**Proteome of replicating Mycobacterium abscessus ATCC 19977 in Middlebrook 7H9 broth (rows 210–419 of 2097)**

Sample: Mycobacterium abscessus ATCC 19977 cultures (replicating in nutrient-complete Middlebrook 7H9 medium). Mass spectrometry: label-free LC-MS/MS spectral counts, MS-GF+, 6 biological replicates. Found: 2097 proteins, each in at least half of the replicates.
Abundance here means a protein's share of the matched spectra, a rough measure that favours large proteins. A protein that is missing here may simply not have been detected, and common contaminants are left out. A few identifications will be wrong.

210. gatA, Glutamyl-tRNA(Gln) amidotransferase subunit A [B1MDU8]: 1100 ppm
211. rplV, Large ribosomal subunit protein uL22 [B1MGE5]: 1100 ppm
212. MAB_0305, Aminotransferase [B1MFK4]: 1100 ppm
213. MAB_3486, Probable acyl-CoA dehydrogenase [B1MEV6]: 1100 ppm
214. priA, Phosphoribosyl isomerase A [B1MBX5]: 1100 ppm
215. MAB_4508, Membrane protein, MmpL [B1MK70]: 1100 ppm
216. MAB_3124, Probable enoyl-CoA hydratase [B1MD80]: 1100 ppm
217. hisD, Histidinol dehydrogenase [B1MBX9]: 1100 ppm
218. rpsI, Small ribosomal subunit protein uS9 [B1MG80]: 1100 ppm
219. valS, Valine--tRNA ligase [B1MMX6]: 1000 ppm
220. MAB_0250, Hypothetical GMC-type oxidoreductase [B1MFF0]: 1000 ppm
221. MAB_0092, Probable NADH-dependent glutamate synthase (Small subunit) GltD [B1MEC8]: 1000 ppm
222. MAB_1602, DUF937 domain-containing protein [B1MMX5]: 1000 ppm
223. MAB_1237, Possible acyl-[acyl-carrier protein] desaturase DesA2 [B1MKN3]: 1000 ppm
224. smc, Chromosome partition protein Smc [B1MDK3]: 1000 ppm
225. MAB_1516, DUF3618 domain-containing protein [B1MMP0]: 1000 ppm
226. ribBA, Riboflavin biosynthesis protein RibBA [B1MCA4]: 1000 ppm
227. MAB_1961, cytochrome-c oxidase [B1MNZ2]: 1000 ppm
228. MAB_1914c, Probable adenylate cyclase [B1MNU6]: 1000 ppm
229. aroB, 3-dehydroquinate synthase [B1MCE9]: 1000 ppm
230. MAB_1364, Probable serine protease HtrA [B1MLM3]: 1000 ppm
231. MAB_0115c, HTH cro/C1-type domain-containing protein [B1MEF1]: 1000 ppm
232. proS, Proline--tRNA ligase [B1MD96]: 1000 ppm
233. mqo, Probable malate:quinone oxidoreductase [B1MDB5]: 1000 ppm
234. MAB_2891c, Probable acyl-CoA thioesterase II (TesB2) [B1MCJ9]: 1000 ppm
235. argS, Arginine--tRNA ligase [B1MLU2]: 990 ppm
236. folD, Bifunctional protein FolD [B1MG21]: 990 ppm
237. guaA, GMP synthase [glutamine-hydrolyzing] [B1MG47]: 990 ppm
238. MAB_0739c, DUF1416 domain-containing protein [B1MI13]: 990 ppm
239. gcvT, Aminomethyltransferase [B1MNY0]: 980 ppm
240. gpmA, 2,3-bisphosphoglycerate-dependent phosphoglycerate mutase [B1MHP2]: 980 ppm
241. MAB_1298c, FHA domain-containing protein [B1MLF9]: 980 ppm
242. MAB_1469, glycogen phosphorylase [B1MLX8]: 970 ppm
243. MAB_0319, Nucleoid-associated protein MAB_0319 [B1MFL8]: 960 ppm
244. MAB_3487, Probable acyl-CoA dehydrogenase [B1MEV7]: 960 ppm
245. MAB_0148c, PPE family protein [B1MEI4]: 960 ppm
246. leuS, Leucine--tRNA ligase [B1MMK6]: 960 ppm
247. MAB_3896c, UPF0336 protein MAB_3896c [B1MH89]: 950 ppm
248. MAB_1659c, sulfate adenylyltransferase [B1MN32]: 950 ppm
249. mscL, Large-conductance mechanosensitive channel [B1MK80]: 950 ppm
250. atpG, ATP synthase gamma chain [B1MLW1]: 950 ppm
251. MAB_3991c, Possible Uroporphyrin-III C-methyltransferase [B1MHI4]: 940 ppm
252. MAB_4657c, Short-chain dehydrogenase/reductase [B1ML81]: 940 ppm
253. MAB_3067c, 35 kDa protein [B1MD24]: 930 ppm
254. MAB_4924, Proline-rich 28 kDa antigen [B1MMK7]: 930 ppm, detected in 5 of 6
255. dnaN, Beta sliding clamp [B1MDH7]: 930 ppm
256. fgd, F420-dependent glucose-6-phosphate dehydrogenase [B1MIT2]: 920 ppm
257. MAB_1571c, Aminopeptidase N [B1MMU4]: 920 ppm
258. MAB_3005c, dUTPase [B1MCW2]: 910 ppm
259. MAB_0687, Adenylosuccinate lyase [B1MHW2]: 910 ppm
260. ppk, Polyphosphate kinase [B1MDP7]: 910 ppm
261. MAB_2361, DNA repair protein RecN [B1MB21]: 910 ppm
262. thrS, Threonine--tRNA ligase [B1MCK6]: 900 ppm
263. rplQ, Large ribosomal subunit protein bL17 [B1MG98]: 900 ppm
264. MAB_1968c, Cytochrome bc1 complex cytochrome c subunit [B1MNZ9]: 890 ppm
265. prfA, Peptide chain release factor 1 [B1MLV1]: 890 ppm
266. MAB_1388c, Probable short-chain dehydrogenase/reductase [B1MLP7]: 890 ppm
267. pepA, Probable cytosol aminopeptidase [B1MNX9]: 890 ppm
268. recA, Protein RecA [B1MD17]: 890 ppm
269. MAB_2627c, Possible two-component response regulatory protein [B1MBT6]: 890 ppm
270. rplX, Large ribosomal subunit protein uL24 [B1MGD6]: 890 ppm
271. MAB_3603c, Probable phosphomannomutase [B1MF72]: 880 ppm
272. MAB_0621c, Probable dehydrogenase/dehydratase (MaoC family) [B1MH35]: 880 ppm
273. MAB_2473c, N-acetyltransferase domain-containing protein [B1MBD3]: 870 ppm
274. MAB_4937, Integral membrane protein MviN [B1MMM0]: 870 ppm
275. mpa, Proteasome-associated ATPase [B1MAH2]: 870 ppm
276. prfB, Peptide chain release factor 2 [B1MEU8]: 860 ppm
277. MAB_4408c, Alkylhydroperoxidase C [B1MJX1]: 860 ppm
278. MAB_1660c, Sulfate adenylyltransferase subunit 2 [B1MN33]: 860 ppm
279. MAB_4088c, Possible mycolic acid synthase UmaA1 [B1MIE0]: 860 ppm
280. MAB_0351, Catalase [B1MFQ0]: 860 ppm
281. glmU, Bifunctional protein GlmU [B1MKE4]: 840 ppm
282. rpsO, Small ribosomal subunit protein uS15 [B1MD64]: 840 ppm
283. dapD, 2,3,4,5-tetrahydropyridine-2,6-dicarboxylate N-succinyltransferase [B1MLJ6]: 840 ppm
284. secD, Protein translocase subunit SecD [B1MCI8]: 840 ppm
285. MAB_3588, Acyl-CoA oxidase [B1MF57]: 840 ppm
286. MAB_1086, UTP--glucose-1-phosphate uridylyltransferase [B1MK84]: 820 ppm
287. bipA, Large ribosomal subunit assembly factor BipA [B1MLH1]: 820 ppm
288. sepF, Cell division protein SepF [B1MP43]: 820 ppm
289. MAB_3381c, Methyltransferase type 11 domain-containing protein [B1MDY8]: 800 ppm
290. purD, Phosphoribosylamine--glycine ligase [B1MHV7]: 800 ppm
291. rbpA, RNA polymerase-binding protein RbpA [B1MAL8]: 800 ppm
292. trpS, Tryptophan--tRNA ligase [B1MG12]: 800 ppm
293. purS, Phosphoribosylformylglycinamidine synthase subunit PurS [B1MHX2]: 790 ppm
294. clpX, ATP-dependent Clp protease ATP-binding subunit ClpX [B1MMV6]: 780 ppm
295. MAB_3693c, Possible oxidoreductase [B1MG22]: 780 ppm
296. nusG, Transcription termination/antitermination protein NusG [B1MH87]: 780 ppm
297. hemC, Porphobilinogen deaminase [B1MHI5]: 780 ppm
298. MAB_4205, UspA domain-containing protein [B1MIQ7]: 780 ppm
299. prs, Ribose-phosphate pyrophosphokinase [B1MKE3]: 780 ppm
300. trpE, Anthranilate synthase component 1 [B1MBV6]: 770 ppm
301. serS, Serine--tRNA ligase [B1MEI9]: 770 ppm
302. MAB_1197, Probable cystathionine gamma-synthase (CGS) [B1MKJ3]: 770 ppm
303. guaB1, GMP reductase [B1MB72]: 770 ppm
304. rpmC, Large ribosomal subunit protein uL29 [B1MGE2]: 770 ppm
305. MAB_4128c, Transmembrane protein [B1MII0]: 770 ppm
306. MAB_1534, Helicase HerA-like C-terminal domain-containing protein [B1MMQ7]: 770 ppm
307. MAB_0553c, ABM domain-containing protein [B1MGW8]: 760 ppm
308. MAB_2746c, Cysteine desulfurase [B1MC54]: 750 ppm
309. dnaJ, Chaperone protein DnaJ [B1MIX3]: 740 ppm
310. MAB_3611c, Sugar-phosphate nucleotidyl transferase [B1MF80]: 740 ppm
311. MAB_2408c, von Willebrand factor, type A [B1MB68]: 740 ppm
312. rpsC, Small ribosomal subunit protein uS3 [B1MGE4]: 730 ppm
313. carA, Carbamoyl-phosphate synthase small chain [B1MCD6]: 730 ppm
314. MAB_2995, Trk system potassium uptake protein TrkA [B1MCV2]: 730 ppm
315. ftsY, Signal recognition particle receptor FtsY [B1MDJ8]: 730 ppm
316. ileS, Isoleucine--tRNA ligase [B1MC13]: 730 ppm
317. rpsQ, Small ribosomal subunit protein uS17 [B1MGE1]: 730 ppm
318. aroC, Chorismate synthase [B1MCF1]: 730 ppm
319. MAB_3656c, Probable dihydrolipoamide dehydrogenase LpdA [B1MFY5]: 720 ppm
320. MAB_0703c, Mycothiol-dependent maleylpyruvate isomerase metal-binding domain-containing protein [B1MHX7]: 720 ppm
321. MAB_3270c, Probable lipase/esterase LipN [B1MDM7]: 720 ppm
322. rplF, Large ribosomal subunit protein uL6 [B1MGC7]: 720 ppm
323. rplD, Large ribosomal subunit protein uL4 [B1MGE9]: 720 ppm
324. MAB_2718c, Band 7 domain-containing protein [B1MC26]: 720 ppm
325. argC, N-acetyl-gamma-glutamyl-phosphate reductase [B1MAZ6]: 720 ppm
326. MAB_2748c, Fe-S cluster assembly protein SufD [B1MC56]: 710 ppm
327. MAB_4284c, Collagen-like protein [B1MIY6]: 710 ppm
328. prcB, Proteasome subunit beta [B1MAI2]: 710 ppm
329. MAB_1187c, Probable enoyl-CoA hydratase [B1MKI3]: 710 ppm
330. MAB_0974, PE-PGRS family protein [B1MJB0]: 710 ppm
331. MAB_1904, C4-type zinc ribbon domain-containing protein [B1MNT6]: 710 ppm
332. MAB_2749c, FeS assembly protein SufB [B1MC57]: 700 ppm
333. MAB_0931c, Glyoxalase/bleomycin resistance protein [B1MJ67]: 700 ppm
334. MAB_1053c, Chorismate mutase domain-containing protein [B1MJI7]: 700 ppm
335. MAB_3417c, Probable NADPH-dependent FMN reductase [B1ME24]: 700 ppm
336. MAB_3413c, Ribonucleoside-diphosphate reductase [B1ME20]: 700 ppm
337. MAB_1350, DUF3117 domain-containing protein [B1MLL1]: 690 ppm
338. MAB_2994, Trk system potassium uptake protein CeoB [B1MCV1]: 690 ppm
339. lysS, Lysine--tRNA ligase [B1MGV9]: 690 ppm
340. MAB_0416c, Crp/Fnr-family transriptional regulator [B1MFW5]: 690 ppm
341. MAB_4934c, Poly(A) polymerase PcnA [B1MML7]: 690 ppm
342. MAB_0628, AAA domain-containing protein [B1MH42]: 690 ppm
343. MAB_0872, Probable cold shock-like protein B CspB [B1MJ10]: 680 ppm
344. prcA, Proteasome subunit alpha [B1MAI3]: 680 ppm
345. metG, Methionine--tRNA ligase [B1MKC4]: 680 ppm
346. rnj, Ribonuclease J [B1MD40]: 670 ppm
347. MAB_1506c, MaoC-like domain-containing protein [B1MMN0]: 670 ppm
348. MAB_2348, Possible long-chain acyl-CoA synthase [B1MB08]: 670 ppm
349. cysS, Cysteine--tRNA ligase [B1MGY5]: 670 ppm
350. rpsE, Small ribosomal subunit protein uS5 [B1MGC5]: 670 ppm
351. dut, Deoxyuridine 5'-triphosphate nucleotidohydrolase [B1MCW0]: 670 ppm
352. MAB_3669, Primosomal protein [B1MFZ8]: 670 ppm
353. MAB_4780, MaoC-like dehydratase [B1MM63]: 660 ppm
354. MAB_3626c, biotin--[biotin carboxyl-carrier protein] ligase [B1MF94]: 660 ppm
355. MAB_4047c, Sensory transduction protein RegX3 [B1MHP0]: 660 ppm
356. dxs, 1-deoxy-D-xylulose-5-phosphate synthase [B1MCU7]: 660 ppm
357. MAB_2692c, Nitroreductase [B1MC01]: 660 ppm
358. MAB_4213c, Probable lipoprotein aminopeptidase LpqL [B1MIR5]: 650 ppm
359. MAB_2756c, Uncharacterized protein [B1MC64]: 650 ppm
360. MAB_1361c, Putative O-methyltransferase MAB_1361c [B1MLM0]: 650 ppm
361. gcvP, Glycine dehydrogenase (decarboxylating) [B1MB67]: 650 ppm
362. MAB_2888c, Probable transcriptional regulatory protein MAB_2888c [B1MCJ6]: 650 ppm
363. dapA, 4-hydroxy-tetrahydrodipicolinate synthase [B1MD41]: 650 ppm
364. MAB_4941, Thioredoxin [B1MMM4]: 640 ppm
365. MAB_4559, Long-chain-fatty-acid CoA ligase [B1MKY3]: 640 ppm
366. dapB, 4-hydroxy-tetrahydrodipicolinate reductase [B1MD52]: 640 ppm
367. MAB_3928c, Probable polyprenyl-diphosphate synthase GrcC1 [B1MHC1]: 640 ppm
368. MAB_1595, Probable ferredoxin oxidoreductase, beta subunit [B1MMW8]: 640 ppm
369. MAB_2129, Methionine synthase [B1MPF9]: 640 ppm
370. rnc, Ribonuclease 3 [B1MDL3]: 630 ppm
371. pgl, 6-phosphogluconolactonase [B1MC71]: 630 ppm
372. MAB_1586c, Uncharacterized protein [B1MMV9]: 630 ppm
373. MAB_1256c, Lipid droplet-associated protein [B1MKQ2]: 630 ppm
374. MAB_3860c, Probable acyl-CoA dehydrogenase FadE [B1MGI9]: 630 ppm
375. MAB_1662c, assimilatory sulfite reductase (ferredoxin) [B1MN35]: 620 ppm
376. MAB_0959, Probable enoyl-CoA hydratase/isomerase [B1MJ95]: 620 ppm
377. rph, Ribonuclease PH [B1MLZ3]: 620 ppm
378. tal, Transaldolase [B1MC68]: 610 ppm
379. MAB_0935c, Fatty-acid--CoA ligase FadD [B1MJ71]: 610 ppm
380. MAB_2115, Probable inositol monophosphatase CysQ [B1MPE5]: 610 ppm
381. MAB_3281, Enoyl-CoA hydratase/isomerase [B1MDN8]: 610 ppm
382. rplM, Large ribosomal subunit protein uL13 [B1MG81]: 610 ppm
383. MAB_0956c, Probable transcriptional regulatory protein PrrA [B1MJ92]: 600 ppm
384. MAB_3029, Iron-dependent repressor IdeR [B1MCY6]: 600 ppm
385. MAB_0020, DUF3566 domain-containing protein [B1ME59]: 600 ppm
386. MAB_1895c, PPE family protein [B1MNS7]: 600 ppm
387. MAB_1179c, Uncharacterized protein [B1MKH5]: 590 ppm
388. MAB_3687, Probable o-acetylhomoserine sulfhydrylase MetC (Homocysteine synthase) [B1MG16]: 590 ppm
389. MAB_2431c, Possible luciferase-like oxidoreductase [B1MB91]: 590 ppm
390. MAB_0845, Probable fatty-acid-CoA racemase Far [B1MIB7]: 590 ppm
391. MAB_3239c, Probable nitrogen regulatory protein P-II [B1MDJ6]: 590 ppm
392. purE, N5-carboxyaminoimidazole ribonucleotide mutase [B1MF87]: 590 ppm
393. MAB_4930, TIGR03084 family protein [B1MML3]: 590 ppm
394. MAB_0559, carbonic anhydrase [B1MGX3]: 580 ppm
395. MAB_3756c, FtsK/SpoIIIE family protein [B1MG85]: 580 ppm
396. MAB_4410c, PEP phosphonomutase and related enzymes [B1MJX3]: 580 ppm
397. MAB_1821, AAA+ ATPase domain-containing protein [B1MNK4]: 580 ppm
398. fabH, Beta-ketoacyl-[acyl-carrier-protein] synthase III [B1MKD7]: 580 ppm
399. MAB_3400, alcohol dehydrogenase (NADP(+)) [B1ME07]: 570 ppm
400. MAB_2363, Channel-forming protein [B1MB23]: 570 ppm
401. aspS, Aspartate--tRNA(Asp/Asn) ligase [B1MCH3]: 560 ppm
402. MAB_2065c, Probable acyl-CoA dehydrogenase FadE [B1MP95]: 560 ppm
403. MAB_0503, Probable UDP-glucose 4-epimerase GalE1 [B1MGR8]: 560 ppm
404. leuC, 3-isopropylmalate dehydratase large subunit [B1MDQ1]: 560 ppm
405. MAB_1932c, Probable chaperone protein HchA (Hsp31) [B1MNW4]: 560 ppm
406. MAB_3996, N-terminal of MaoC-like dehydratase domain-containing protein [B1MHI9]: 560 ppm
407. tatA, Sec-independent protein translocase protein TatA [B1MAJ7]: 560 ppm
408. MAB_1719, Metalloprotease TldD/E C-terminal domain-containing protein [B1MNA3]: 550 ppm
409. MAB_3403c, DUF3349 domain-containing protein [B1ME10]: 550 ppm
410. MAB_0037c, Possible serine/threonine phosphatase Ppp [B1ME75]: 550 ppm
411. MAB_2873c, Metallo-beta-lactamase domain-containing protein [B1MCI1]: 550 ppm
412. MAB_1435, Homoserine dehydrogenase [B1MLU4]: 550 ppm
413. MAB_4116c, Membrane protein, MmpL [B1MIG8]: 540 ppm
414. cwsA, Cell wall synthesis protein CwsA [B1ME62]: 540 ppm
415. MAB_2010, Purine nucleoside phosphorylase [B1MP41]: 540 ppm
416. MAB_0863, Uncharacterized protein [B1MJ01]: 540 ppm
417. mca, Mycothiol S-conjugate amidase [B1MKJ9]: 530 ppm
418. MAB_1572, DSBA-like thioredoxin domain-containing protein [B1MMU5]: 530 ppm
419. MAB_3223c, Signal peptidase I [B1MDI0]: 530 ppm